# Small acidic metabolites of skimmed human breast milk, reversed-phase LC-MS, negative ion mode

Fasting mothers pumped breast milk in the morning, and the fat was removed by centrifugation to give the skim fraction measured here. The work forms part of a project linking milk composition to the infant gut microbiome and obesity risk. In negative ion mode, LC-MS picks up mostly organic acids, sugars, sulfated conjugates and acidic amino acids.

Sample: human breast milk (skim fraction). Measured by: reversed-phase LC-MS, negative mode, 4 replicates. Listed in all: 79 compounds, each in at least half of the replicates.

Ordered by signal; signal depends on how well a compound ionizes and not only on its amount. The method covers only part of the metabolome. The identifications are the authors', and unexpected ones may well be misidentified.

1. Citric acid
2. Disaccharide
3. Isocitric acid
4. Uric acid
5. Pantothenic acid
6. Ascorbic acid
7. Lactic acid
8. Malic acid
9. Glutamic acid
10. p-Cresol sulfate
11. Taurine
12. Succinic acid
13. Pentose
14. 2-Phosphoglyceric acid
15. Pyruvic acid
16. Uridine
17. 2-Hydroxyglutaric acid
18. Pyroglutamic acid
19. 2-Hydroxyisobutyric acid
20. 3-Hydroxydecanoic acid
21. 2-Hydroxyhippuric acid
22. Glutamine
23. Gluconic acid or Gulonolactone
24. Glucaric acid
25. Aspartic acid
26. Tryptophan
27. Cytidine
28. CMP
29. Glucuronic acid or Glucuronolactone or Galacturonic acid
30. Threonine or Homoserine
31. Glyceric acid
32. 3-Methyl-2-oxovaleric acid
33. 6-Hydroxyhexanoic acid
34. Kynurenic acid
35. Tyrosine
36. Mannitol
37. Fumaric acid
38. NMN
39. Cysteinesulfinic acid
40. N-Acetylmannosamine
41. Guanidinoacetic acid
42. N-Acetylglutamic acid
43. Xanthurenic acid
44. Methionine
45. Guanosine
46. Tartaric acid
47. 3'-CMP
48. Vanilloylglycine
49. N-Acetylaspartic acid
50. Guanine
51. Leucine
52. Valine
53. Urocanic acid
54. Kynurenine
55. Cyclic ADP-ribose
56. N-Methylglutamic acid
57. Nicotinamide
58. Xanthine
59. N-alpha-Acetyllysine
60. Isoleucine
61. Sarcosine or beta-Alanine
62. Indoxyl sulfate
63. Testosterone sulfate
64. N-Acetylaspartylglutamic acid
65. LPE 18:0
66. LPE 16:0
67. 3-Hydroxykynurenine
68. Docosahexaenoic acid
69. Homocysteine
70. 5-Hydroxytryptophan
71. ADP	seen in 3 of 4
72. Ferulic acid sulfate
73. LPE 18:1
74. Glycocholic acid
75. alpha-Linolenic acid
76. Glutathione	seen in 2 of 4
77. LPE P-18:1	seen in 3 of 4
78. Taurochenodeoxycholic acid
79. Taurocholic acid

Isocitric acid, uric acid, pantothenic acid and ascorbic acid also rank high.